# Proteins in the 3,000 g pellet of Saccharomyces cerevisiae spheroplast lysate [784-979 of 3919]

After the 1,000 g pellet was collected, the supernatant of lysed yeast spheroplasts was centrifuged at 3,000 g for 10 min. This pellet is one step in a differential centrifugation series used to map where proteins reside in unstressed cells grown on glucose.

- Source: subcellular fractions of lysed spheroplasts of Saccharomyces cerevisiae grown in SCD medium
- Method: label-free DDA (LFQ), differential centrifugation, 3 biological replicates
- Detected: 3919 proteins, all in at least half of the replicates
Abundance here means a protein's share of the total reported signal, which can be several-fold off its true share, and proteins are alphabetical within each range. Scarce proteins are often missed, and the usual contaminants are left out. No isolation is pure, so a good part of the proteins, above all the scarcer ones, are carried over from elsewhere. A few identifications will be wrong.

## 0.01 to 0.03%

| Gene name | Description |
| --- | --- |
| ACB1 | Acyl-CoA-binding protein |
| ACH1 | Acetyl-CoA hydrolase |
| ADE3 | C-1-tetrahydrofolate synthase, cytoplasmic |
| AIM24 | Altered inheritance of mitochondria protein 24, mitochondrial |
| AIM3 | Altered inheritance of mitochondria protein 3 |
| ALG12 | Dol-P-Man:Man(7)GlcNAc(2)-PP-Dol alpha-1,6-mannosyltransferase |
| ALG9 | Alpha-1,2-mannosyltransferase ALG9 |
| APT1 | Adenine phosphoribosyltransferase 1 |
| ARC35 | Actin-related protein 2/3 complex subunit 2 |
| ARF1 | ADP-ribosylation factor 1 |
| ARO1 | Pentafunctional AROM polypeptide |
| ARO2 | Chorismate synthase ARO2 |
| ARO8 | Aromatic/aminoadipate aminotransferase 1 |
| ASM4 | Nucleoporin ASM4 |
| ATG33 | Autophagy-related protein 33 |
| ATM1 | Iron-sulfur clusters transporter ATM1, mitochondrial |
| ATP11 | Protein ATP11, mitochondrial |
| ATP12 | Protein ATP12, mitochondrial |
| BNA3 | Probable kynurenine--oxoglutarate transaminase BNA3 |
| BNA4 | Kynurenine 3-monooxygenase |
| CAB1 | Pantothenate kinase CAB1 |
| CBP6 | Cytochrome B pre-mRNA-processing protein 6 |
| CCC1 | Protein CCC1 |
| CCT2 | T-complex protein 1 subunit beta |
| CCT5 | T-complex protein 1 subunit epsilon |
| CIC1 | Proteasome-interacting protein CIC1 |
| CIK1 | Spindle pole body-associated protein CIK1 |
| CLU1 | Clustered mitochondria protein 1 |
| COA3 | Cytochrome c oxidase assembly factor 3, mitochondrial |
| COQ1 | Hexaprenyl pyrophosphate synthase, mitochondrial |
| COX17 | Cytochrome c oxidase copper chaperone |
| CPR6 | Peptidyl-prolyl cis-trans isomerase CPR6 |
| CUE1 | Coupling of ubiquitin conjugation to ER degradation protein 1 |
| CWH43 | Protein CWH43 |
| CYT2 | Holocytochrome-c1 synthase |
| DBP2 | ATP-dependent RNA helicase DBP2 |
| DBP3 | ATP-dependent RNA helicase DBP3 |
| DGK1 | CTP-dependent diacylglycerol kinase 1 |
| DSK2 | Ubiquitin domain-containing protein DSK2 |
| DYN2 | Dynein light chain 1, cytoplasmic |
| EBP2 | rRNA-processing protein EBP2 |
| ECM14 | Inactive metallocarboxypeptidase ECM14 |
| EMC3 | ER membrane protein complex subunit 3 |
| EMC4 | ER membrane protein complex subunit 4 |
| EMG1 | Ribosomal RNA small subunit methyltransferase NEP1 |
| ENA2 | Sodium/potassium exporting P-type ATPase 2 |
| ENB1 | Siderophore iron transporter ENB1 |
| ERB1 | Ribosome biogenesis protein ERB1 |
| FET5 | Iron transport multicopper oxidase FET5 |
| FRS1 | Phenylalanine--tRNA ligase beta subunit |
| FSH1 | Family of serine hydrolases 1 |
| FTR1 | Plasma membrane iron permease |
| GBP2 | Serine/arginine (SR)-type shuttling mRNA binding protein GBP2 |
| GLE2 | mRNA export factor GLE2 |
| GLN1 | Glutamine synthetase |
| GLY1 | Low specificity L-threonine aldolase |
| GPD1 | Glycerol-3-phosphate dehydrogenase [NAD(+)] 1 |
| GPI17 | GPI transamidase component GPI17 |
| HEF3 | Elongation factor 3B |
| HFD1 | Fatty aldehyde dehydrogenase HFD1 |
| HIS1 | ATP phosphoribosyltransferase |
| HIS4 | Histidine biosynthesis trifunctional protein |
| HLJ1 | Protein HLJ1 |
| HNT1 | Adenosine 5'-monophosphoramidase HNT1 |
| IMG1 | Large ribosomal subunit protein bL19m |
| JEM1 | DnaJ-like chaperone JEM1 |
| KRE9 | Cell wall synthesis protein KRE9 |
| LSM12 | Protein LSM12 |
| LSM2 | LSM complex subunit LSM2 |
| LSM4 | LSM complex subunit LSM4 |
| LYS20 | Homocitrate synthase, cytosolic isozyme |
| MAP1 | Methionine aminopeptidase 1 |
| MCM3 | DNA replication licensing factor MCM3 |
| MCP2 | ABC1 family protein MCP2 |
| MET17 | Homocysteine/cysteine synthase |
| MGM1 | Dynamin-like GTPase MGM1, mitochondrial |
| MIC27 | MICOS complex subunit MIC27 |
| MNN5 | Alpha-1,2-mannosyltransferase MNN5 |
| MPD1 | Protein disulfide-isomerase MPD1 |
| MRP13 | Small ribosomal subunit protein mS27 |
| MRP21 | Small ribosomal subunit protein bS21m |
| MRPL1 | Large ribosomal subunit protein uL1m |
| MRPL20 | Large ribosomal subunit protein mL58 |
| MRPL28 | Large ribosomal subunit protein mL40 |
| MRPL38 | Large ribosomal subunit protein uL14m |
| MRPS12 | Small ribosomal subunit protein uS12m |
| MRPS17 | Small ribosomal subunit protein uS17m |
| MRPS18 | Small ribosomal subunit protein uS11m |
| MRPS28 | Small ribosomal subunit protein uS15m |
| MRPS35 | Small ribosomal subunit protein mS45 |
| MRPS8 | Small ribosomal subunit protein uS8m |
| MRPS9 | Small ribosomal subunit protein uS9m |
| MRX1 | MIOREX complex component 1 |
| MVD1 | Diphosphomevalonate decarboxylase |
| MZM1 | Mitochondrial zinc maintenance protein 1, mitochondrial |
| NCR1 | NPC intracellular sterol transporter 1-related protein 1 |
| NIF3 | NGG1-interacting factor 3 |
| NIT3 | Omega-amidase NIT3 |
| NOP4 | Nucleolar protein 4 |
| NOP7 | Pescadillo homolog |
| NSG1 | Protein NSG1 |
| NUP100 | Nucleoporin NUP100/NSP100 |
| NUP133 | Nucleoporin NUP133 |
| NUP145 | Nucleoporin NUP145 |
| NUP159 | Nucleoporin NUP159 |
| NUP170 | Nucleoporin NUP170 |
| NUP2 | Nucleoporin NUP2 |
| NUP53 | Nucleoporin NUP53 |
| OPI3 | Phosphatidyl-N-methylethanolamine N-methyltransferase |
| ORT1 | Mitochondrial ornithine transporter 1 |
| OSH7 | Oxysterol-binding protein homolog 7 |
| PAT1 | Deadenylation-dependent mRNA-decapping factor PAT1 |
| PDR16 | Phosphatidylinositol transfer protein PDR16 |
| PNT1 | Pentamidine resistance factor, mitochondrial |
| POM34 | Nucleoporin POM34 |
| PRC1 | Carboxypeptidase Y |
| PRO2 | Gamma-glutamyl phosphate reductase |
| PRO3 | Pyrroline-5-carboxylate reductase |
| PRS3 | Ribose-phosphate pyrophosphokinase 3 |
| PSG1 | PMA1 stabilization in the Golgi protein 1 |
| PTC5 | [Pyruvate dehydrogenase [acetyl-transferring]]-phosphatase 1, mitochondrial |
| PTC7 | Protein phosphatase 2C homolog 7, mitochondrial |
| RAS1 | Ras-like protein 1 |
| RER1 | Protein RER1 |
| RIF1 | Telomere length regulator protein RIF1 |
| RNA1 | Ran GTPase-activating protein 1 |
| ROT2 | Glucosidase 2 subunit alpha |
| RPA135 | DNA-directed RNA polymerase I subunit RPA135 |
| RPA190 | DNA-directed RNA polymerase I subunit RPA190 |
| RPA34 | DNA-directed RNA polymerase I subunit RPA34 |
| RPB5 | DNA-directed RNA polymerases I, II, and III subunit RPABC1 |
| RPC19 | DNA-directed RNA polymerases I and III subunit RPAC2 |
| RPF2 | Ribosome biogenesis protein RPF2 |
| RPL22B | Large ribosomal subunit protein eL22B |
| RPL9B | Large ribosomal subunit protein uL6B |
| RSC6 | Chromatin structure-remodeling complex protein RSC6 |
| RSM18 | Small ribosomal subunit protein bS18m |
| RSM26 | Small ribosomal subunit protein mS42 |
| RSM7 | Small ribosomal subunit protein uS7m |
| RSN1 | Uncharacterized protein RSN1 |
| RVB1 | RuvB-like protein 1 |
| SAM50 | Sorting assembly machinery 50 kDa subunit |
| SBA1 | Co-chaperone protein SBA1 |
| SDH8 | Succinate dehydrogenase assembly factor 4, mitochondrial |
| SEH1 | Nucleoporin SEH1 |
| SGV1 | Serine/threonine-protein kinase BUR1 |
| SMF3 | Iron transporter SMF3 |
| SNL1 | HSP70 co-chaperone SNL1 |
| SPC2 | Signal peptidase complex subunit 2 |
| SPE3 | Spermidine synthase SPE3 |
| SRM1 | Guanine nucleotide exchange factor SRM1 |
| SSA4 | Heat shock protein SSA4 |
| STF1 | F(1)-ATPase inhibitor STF1, mitochondrial |
| SUI3 | Eukaryotic translation initiation factor 2 subunit beta |
| SUR2 | Sphingolipid C4-hydroxylase SUR2 |
| TCD1 | tRNA threonylcarbamoyladenosine dehydratase 1 |
| TED1 | Protein TED1 |
| TIF11 | Eukaryotic translation initiation factor 1A |
| TIF35 | Eukaryotic translation initiation factor 3 subunit G |
| TIF5 | Eukaryotic translation initiation factor 5 |
| TIM54 | Mitochondrial import inner membrane translocase subunit TIM54 |
| TMA7 | Translation machinery-associated protein 7 |
| TOR1 | Serine/threonine-protein kinase TOR1 |
| TPM1 | Tropomyosin-1 |
| TRM1 | tRNA (guanine(26)-N(2))-dimethyltransferase, mitochondrial |
| TRP5 | Tryptophan synthase |
| TSC10 | 3-ketodihydrosphingosine reductase TSC10 |
| TY1B-BL | Transposon Ty1-BL Gag-Pol polyprotein |
| TYW1 | S-adenosyl-L-methionine-dependent tRNA 4-demethylwyosine synthase |
| UBC4 | Ubiquitin-conjugating enzyme E2 4 |
| UBC6 | Ubiquitin-conjugating enzyme E2 6 |
| URA1 | Dihydroorotate dehydrogenase (fumarate) |
| UTP10 | U3 small nucleolar RNA-associated protein 10 |
| VAR1 | Small ribosomal subunit protein uS3m |
| VMA13 | V-type proton ATPase subunit H |
| VOA1 | V0 assembly protein 1 |
| VPS16 | Vacuolar protein sorting-associated protein 16 |
| VPS21 | Vacuolar protein sorting-associated protein 21 |
| VPS41 | Vacuolar protein sorting-associated protein 41 |
| YBR096W | Probable thioesterase YBR096W |
| YCK1 | Casein kinase I homolog 1 |
| YDR338C | Uncharacterized transporter YDR338C |
| YDR341C | Arginine--tRNA ligase, cytoplasmic |
| YDR476C | Uncharacterized protein YDR476C |
| YGR054W | Eukaryotic translation initiation factor 2A |
| YGR130C | Uncharacterized protein YGR130C |
| YHR020W | Putative proline--tRNA ligase YHR020W |
| YKL100C | Probable intramembrane protease YKL100C |
| YMR295C | Uncharacterized protein YMR295C |
| YMR31 | Alpha-ketoglutarate dehydrogenase subunit 4, mitochondrial |
| YNL247W | Cysteine--tRNA ligase |
| YOR131C | Uncharacterized hydrolase YOR131C |
| YPK1 | Serine/threonine-protein kinase YPK1 |
| YPQ1 | Vacuolar lysine transporter YPQ1 |
| YPT52 | GTP-binding protein YPT52 |
| YTM1 | Ribosome biogenesis protein YTM1 |